# Saccharomyces cerevisiae MCY1 (Putative mitochondrial cysteine synthase)

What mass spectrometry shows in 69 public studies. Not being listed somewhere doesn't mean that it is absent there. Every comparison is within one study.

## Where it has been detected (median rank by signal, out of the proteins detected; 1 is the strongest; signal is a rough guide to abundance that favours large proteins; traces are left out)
- meiotic cells: no. 980 of 2600 (1 study)
- cultured cells: no. 1500 of 3500 (54 studies, middle half 1200 to 1700)

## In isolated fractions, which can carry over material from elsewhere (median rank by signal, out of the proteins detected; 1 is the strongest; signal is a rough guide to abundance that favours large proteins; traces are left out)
- cultured cells, mitochondria: no. 330 of 2700 (6 studies, 180 to 480)
- cultured cells, vacuolar membrane: no. 490 of 2600 (1 study)
- cultured cells, 3,000 g pellet: no. 730 of 3900 (1 study)
- cultured cells, insoluble fraction: no. 650 of 3000 (2 studies, 580 to 720)
- cultured cells, nucleus: no. 680 of 3400 (2 studies, 550 to 820)
- cultured cells, 1,000 g pellet: no. 860 of 3900 (1 study)

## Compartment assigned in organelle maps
- mitochondrion: yeast cells

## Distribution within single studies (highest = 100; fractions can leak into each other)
- fractions of cultured cells: carbonate-washed membranes 100, ER membranes, Rtn1 immunoisolation 89, crude membranes 47, whole 30
- fractions of cultured cells: 3,000 g pellet 100, 1,000 g pellet 76, 6,000 g pellet 26, cytosol 1, down to 24,000 g pellet 1

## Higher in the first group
- nitrogen limitation (C/N 30) vs carbon limitation — Saccharomyces cerevisiae chemostat cultures at dilution rate 0.2 per hour — 1.6-fold (n=2)
- nitrogen limitation (C/N 50) vs carbon limitation — Saccharomyces cerevisiae chemostat cultures at dilution rate 0.2 per hour — 1.9-fold (n=2)
- nitrogen limitation (C/N 115) vs carbon limitation — Saccharomyces cerevisiae chemostat cultures at dilution rate 0.2 per hour — 2.1-fold (n=2)

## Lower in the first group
- desiccated and rehydrated soluble fraction vs total lysate — clarified lysate of Saccharomyces cerevisiae BY4742 cells from log-phase culture — 3-fold (n=3)

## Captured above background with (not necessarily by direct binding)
- Dhh1-TAP pull-down vs total extract — TAP-tag purifications from Saccharomyces cerevisiae cells vs total protein extract of Saccharomyces cerevisiae cells — quantified only in Dhh1 pull-down (n=3)
- Lsm1-TAP pull-down vs total extract — TAP-tag purifications from Saccharomyces cerevisiae cells vs total protein extract of Saccharomyces cerevisiae cells — quantified only in Lsm1 pull-down (n=3)
- Lsm7-TAP pull-down vs total extract — TAP-tag purifications from Saccharomyces cerevisiae cells vs total protein extract of Saccharomyces cerevisiae cells — quantified only in Lsm7 pull-down (n=3)
- Pex3-TurboID pull-down vs control without TurboID, both with 100 µM biotin for 3 h — streptavidin pull-downs from Saccharomyces cerevisiae cells overexpressing Pex3 under the TEF1 promoter, grown in YPAD with biotin — quantified only in Pex3-TurboID (n=3)
- microcystin-LR beads (rapamycin-treated cells) vs empty beads — pull-downs from Saccharomyces cerevisiae cell lysates — 2.9-fold (n=3)
- microcystin-LR beads (exponentially growing cells) vs empty beads — pull-downs from Saccharomyces cerevisiae cell lysates — 2.8-fold (n=3)
- intermembrane space APEX vs no APEX, wild type — streptavidin pull-downs of biotinylated proteins from isolated mitochondria of Saccharomyces cerevisiae — 2.4-fold (n=4)

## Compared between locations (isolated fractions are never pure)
- Elo3-isolated ER membranes vs whole cell lysate — Saccharomyces cerevisiae cells expressing Elo3 bait grown in SCD complete medium — 4.4-fold higher (n=3)
- Rtn1-isolated ER membranes vs whole cell lysate — Saccharomyces cerevisiae cells expressing Rtn1 bait grown in SCD complete medium — 4.4-fold higher (n=3)